## Chlorocebus sabaeus TMED4 (Transmembrane p24 trafficking protein 4)

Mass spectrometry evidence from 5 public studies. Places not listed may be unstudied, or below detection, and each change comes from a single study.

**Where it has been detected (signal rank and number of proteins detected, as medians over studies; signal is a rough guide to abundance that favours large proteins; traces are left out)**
Vero E6 cells (Chlorocebus sabaeus with Severe acute respiratory syndrome coronavirus 2) [no. 900 of 4300 (4 studies, 800 to 1100)]
Vero E6 cells [no. 1300 of 5100 (2 studies, 1200 to 1400)]
COS-7 cells [no. 2000 of 7900 (1 study)]